Title: Homo sapiens LGALSL (Galectin-related protein) (entries 1 to 186 of 373)

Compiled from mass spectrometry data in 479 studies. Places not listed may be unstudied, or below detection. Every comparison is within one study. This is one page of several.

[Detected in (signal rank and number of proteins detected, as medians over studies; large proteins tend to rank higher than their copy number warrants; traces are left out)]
• platelets  #150 of 3100 (7 studies, 92 to 680)
• stratum corneum  #180 of 3500 (1 study)
• skin organoid epidermis  #430 of 7100 (1 study)
• blood platelets  #310 of 2600 (4 studies, 87 to 580)
• organotypic epidermis  #540 of 6700 (1 study)
• tumor pericytes  #510 of 5600 (1 study)
• blood plasma  #270 of 640 (3 studies, 63 to 660)
• bronchial epithelial cells (Homo sapiens with Severe acute respiratory syndrome-related coronavirus)  #880 of 5400 (1 study)
• perirhinal cortex  #870 of 4900 (1 study)
• epidermis of skin equivalent  #770 of 3700 (1 study)
• retina  #830 of 4100 (2 studies, 600 to 1100)
• bronchial epithelial cells  #970 of 5500 (1 study)
• parietal cortex  #800 of 3700 (1 study)
• bronchial epithelial cells (Homo sapiens with Severe acute respiratory syndrome coronavirus 2)  #980 of 5400 (1 study)
• cerebellum  #830 of 3700 (5 studies, 500 to 1100)
• dentate gyrus  #1000 of 4900 (1 study)
• frontal cortex  #910 of 3500 (6 studies, 230 to 1400)
• iPSC-derived dopaminergic neurons  #1400 of 8800 (1 study)
• occipital cortex  #980 of 3800 (1 study)
• leukocytes  #480 of 880 (1 study)
• CA1 region of hippocampus  #1200 of 5300 (1 study)
• jejunal enterocytes  #1300 of 6200 (1 study)
• epidermis  #710 of 1900 (3 studies, 350 to 1100)
• iPSC-derived midbrain dopaminergic neurons  #1400 of 6800 (2 studies, 1300 to 1600)
• cerebral cortex  #1300 of 5500 (5 studies, 1000 to 2400)
• skeletal muscle fibers  #820 of 2200 (3 studies, 710 to 1600)
• jejunal mucosa  #1400 of 6400 (1 study)
• tear fluid  #1000 of 3000 (5 studies, 960 to 1900)
• entorhinal cortex  #1300 of 4800 (1 study)
• skin dermal-epidermal junction  #560 of 920 (1 study)
• blood serum  #680 of 1300 (1 study)
• brain  #1300 of 4700 (5 studies, 1000 to 3800)
• ocular surface  #760 of 1600 (1 study)
• prefrontal cortex  #770 of 1600 (3 studies, 610 to 3900)
• substantia nigra  #1400 of 5000 (2 studies, 1200 to 1500)
• motor cortex  #1100 of 3000 (1 study)
• sweat  #620 of 920 (2 studies, 590 to 650)
• dermal interstitial fluid  #740 of 1300 (1 study)
• hippocampus  #1300 of 4100 (4 studies, 1100 to 2500)
• articular chondrocytes  #1800 of 7200 (1 study)
• temporal lobe  #1300 of 3800 (1 study)
• skin  #1200 of 2900 (9 studies, middle half 810 to 1400)
• mammary xenograft tumor (Homo sapiens with Mus musculus)  #2000 of 8100 (1 study)
• amygdala  #920 of 1700 (1 study)
• patient-derived glioblastoma cells  #1400 of 4100 (1 study)
• occipital artery  #1500 of 4200 (1 study)
• premotor cortex  #1400 of 3700 (1 study)
• olfactory bulb  #1200 of 2700 (1 study)
• neurons  #1800 of 5800 (1 study)
• transplanted colon organoids  #1900 of 6700 (1 study)
• hippocampal graft (Homo sapiens with Mus musculus)  #2000 of 7600 (1 study)
• H1792 cells  #1300 of 2900 (1 study)
• cartilage chondrocytes  #1300 of 3100 (1 study)
• HAP1 cells  #2000 of 7100 (9 studies, middle half 1700 to 3200)
• jejunal enteroids  #2000 of 6700 (1 study)
• dorsolateral prefrontal cortex  #1300 of 2800 (1 study)
• right atrium  #1800 of 5300 (1 study)
• hESC-derived organoids  #2200 of 7200 (1 study)
• neutrophils  #1700 of 4100 (2 studies, 1500 to 1800)
• peripheral blood mononuclear cells  #2100 of 6300 (3 studies, 160 to 4100)
• left atrium  #1900 of 5300 (1 study)
• MDA-MB-415 cells  #1700 of 4000 (1 study)
• OV81.2 cells  #2300 of 7200 (1 study)
• anus  #1400 of 2600 (1 study)
• iPSC-derived neurons  #2200 of 6600 (3 studies, 1300 to 2600)
• thrombus  #1300 of 2300 (1 study)
• double-positive cells  #2100 of 5800 (1 study)
• sputum  #1200 of 1900 (2 studies)
• soleus muscle  #2000 of 4700 (2 studies)
• type 2 skeletal muscle fibers  #1300 of 1900 (1 study)
• SUM159PT cells  #2300 of 6000 (2 studies, 1900 to 2700)
• sperm  #2100 of 5000 (5 studies, 920 to 2500)
• Caco-2 cells  #2200 of 5200 (5 studies, 1300 to 4200)
• temporal cortex  #2100 of 4800 (2 studies, 1900 to 2300)
• frontal lobe  #1700 of 3000 (1 study)
• small airway  #1600 of 2600 (1 study)
• telencephalic organoids  #2500 of 5900 (1 study)
• skeletal muscle  #1900 of 3700 (6 studies, 790 to 2500)
• HaCaT cells  #3000 of 8400 (3 studies, 2500 to 3000)
• A431 cells  #2900 of 8000 (2 studies, 1600 to 4300)
• NCI-H660 cells  #3300 of 9500 (1 study)
• hepatic progenitor cells  #1900 of 3400 (1 study)
• white matter  #2300 of 4700 (2 studies, 1700 to 2900)
• SW480 cells  #3100 of 8200 (4 studies, 1500 to 5000)
• RKO cells  #2900 of 7300 (3 studies, 2100 to 5000)
• medulla oblongata  #1800 of 2900 (1 study)
• lung  #2900 of 7300 (4 studies, 2100 to 5700)
• U2OS cells  #2800 of 6600 (11 studies, middle half 2600 to 3600)
• head and neck squamous cell carcinoma tumor  #3400 of 9200 (1 study)
• adrenal gland  #2900 of 6900 (2 studies, 2000 to 3900)
• NT2-D1 cells  #2400 of 4800 (1 study)
• pancreatic duct-like organoids  #2500 of 5200 (2 studies, 2400 to 2600)
• SK-OV-3 cells  #2200 of 3900 (1 study)
• LNCaP cells  #2800 of 6400 (4 studies, 2600 to 3800)
• keratinocytes  #2200 of 4000 (1 study)
• blood neutrophils  #2200 of 3900 (4 studies, 1200 to 3200)
• trophoblast stem cells  #2400 of 4400 (1 study)
• HCC1937 cells  #2300 of 4100 (1 study)
• colorectal cancer organoids  #2900 of 6300 (2 studies, 2700 to 3000)
• OECM-1 cells  #3000 of 6700 (1 study)
• naive B cells  #2100 of 3300 (2 studies, 980 to 3200)
• stem cell-derived islets  #2500 of 4700 (1 study)
• myocardium  #2800 of 6000 (1 study)
• HEK293T cells  #2800 of 6000 (28 studies, middle half 2500 to 3800)
• prostate cancer cells  #3600 of 9600 (1 study)
• hepatocyte-like cells  #2100 of 3300 (1 study)
• subcutaneous adipose tissue  #2600 of 4800 (2 studies, 1400 to 3700)
• medulloblastoma  #3400 of 8200 (1 study)
• pluripotent stem cell-derived neurons  #2400 of 4100 (1 study)
• induced neurons  #3300 of 7600 (3 studies, 2300 to 3400)
• SaOS-2 cells  #2800 of 5400 (2 studies, 1400 to 4100)
• medulloblastoma tumor  #3400 of 8300 (1 study)
• OMM2.5 cells  #2200 of 3400 (1 study)
• iPSC-derived myoblasts  #2800 of 5700 (1 study)
• embryonic stem cells  #3400 of 8100 (4 studies, 2100 to 5100)
• BT-20 cells  #2400 of 4000 (1 study)
• SW1463 cells  #3500 of 8600 (1 study)
• kidney  #3000 of 6400 (1 study)
• DLD-1 cells  #3700 of 9300 (2 studies, 2900 to 4400)
• cortical organoids  #2700 of 4900 (3 studies, 1800 to 3200)
• LM3 cells  #2800 of 5300 (1 study)
• high-grade glioma  #2600 of 4600 (1 study)
• teratoma  #2200 of 3400 (1 study)
• CD4+CCR6+ T cells  #2700 of 5000 (1 study)
• hepatocyte spheroids  #2300 of 3700 (1 study)
• iPSC-derived neuronal cells  #3400 of 7600 (1 study)
• midbrain organoids  #2500 of 4400 (2 studies, 1200 to 3900)
• PC-3 cells  #3400 of 7500 (5 studies, 2400 to 3600)
• interventricular septum  #2900 of 5400 (1 study)
• lentoid bodies  #3600 of 8700 (1 study)
• HepAD38 cells  #2600 of 4400 (1 study)
• sensorimotor cortex  #2200 of 3200 (1 study)
• neural progenitor cells  #3200 of 6500 (2 studies, 2300 to 4000)
• bone marrow plasma cells  #2800 of 4900 (2 studies, 1700 to 3800)
• synovial membrane  #3300 of 7000 (1 study)
• MDA-MB-468 cells  #4100 of 11000 (1 study)
• LS180 cells  #4100 of 11000 (1 study)
• Huh7 cells  #3800 of 9000 (4 studies, 2900 to 4300)
• cerebral organoids  #3100 of 6100 (7 studies, 1400 to 4100)
• hepatocytes  #2600 of 4300 (2 studies, 2600 to 2700)
• SW48 cells  #2300 of 3400 (1 study)
• left ventricle  #3000 of 5600 (2 studies, 2200 to 3800)
• kidney tubules  #2800 of 5000 (1 study)
• differentiated neural progenitor cells  #3100 of 5900 (1 study)
• Caco-2 cells (Homo sapiens with Severe acute respiratory syndrome coronavirus 2)  #2900 of 5100 (4 studies, 2700 to 4400)
• colorectal tumor  #4100 of 10000 (1 study)
• Ishikawa cells  #2600 of 3900 (1 study)
• GAMG cells  #3400 of 7000 (2 studies, 3200 to 3700)
• MCF-7 cells  #3500 of 7400 (9 studies, middle half 3000 to 4000)
• 22Rv1 cells  #3100 of 5600 (4 studies, 2700 to 3200)
• VCaP cells  #3300 of 6300 (2 studies, 2900 to 3700)
• OVCAR-8 cells  #3200 of 6000 (1 study)
• cultured breast cell line  #3500 of 6900 (1 study)
• intestinal organoid monolayers (Homo sapiens with microbial community)  #3300 of 6300 (1 study)
• low-grade serous ovarian carcinoma cell lines  #3100 of 5500 (1 study)
• HepG2 cells  #3600 of 7200 (13 studies, middle half 2900 to 3900)
• pancreatic stellate cells  #2700 of 4200 (1 study)
• GP2d cells  #3500 of 6700 (1 study)
• diffuse intrinsic pontine glioma cells  #2700 of 4100 (1 study)
• ChiPS4 cells  #2600 of 3900 (1 study)
• NB1 cells  #3900 of 8300 (2 studies, 3500 to 4300)
• SH-SY5Y cells  #3700 of 7500 (8 studies, middle half 3300 to 4200)
• 2-cell embryo  #3400 of 6100 (1 study)
• iPSC-derived cardiomyocyte differentiation culture  #2800 of 4400 (1 study)
• N/TERT keratinocytes  #3000 of 4700 (1 study)
• retinal pigment epithelium  #3700 of 7100 (1 study)
• QBI-293 cells  #3700 of 7000 (1 study)
• iPSC-derived cardiac cells  #3600 of 6800 (1 study)
• LS1034 cells  #3900 of 7900 (1 study)
• BT-474 cells  #3900 of 8000 (2 studies, 3800 to 4000)
• HEK293T cells (Homo sapiens with Severe acute respiratory syndrome coronavirus 2)  #3300 of 5200 (1 study)
• carotid atherosclerotic plaque  #3000 of 4400 (1 study)
• HEK293 Flp-In cells  #4200 of 8400 (1 study)
• HPAC cells  #3600 of 6100 (1 study)
• LP-1 cells  #4100 of 8100 (1 study)
• HEK293 cells  #3900 of 7200 (23 studies, middle half 3200 to 4300)
• vertebra bone marrow  #3400 of 5400 (1 study)
• HCT116 cells  #3800 of 6700 (12 studies, middle half 3400 to 4200)
• MM.1S cells  #3100 of 4600 (1 study)
• AGS cells  #3300 of 5300 (3 studies, 2500 to 3500)
• colon mucosa  #3300 of 4900 (1 study)
• liver  #3400 of 5300 (5 studies, 2800 to 3700)
• OPM-2 cells  #4200 of 8100 (1 study)
• cultured cancer cells  #4300 of 8300 (1 study)
• COR-L24 cells  #4300 of 8500 (1 study)
• SK-N-BE(2) cells (Homo sapiens with Human alphaherpesvirus 3)  #3500 of 5600 (1 study)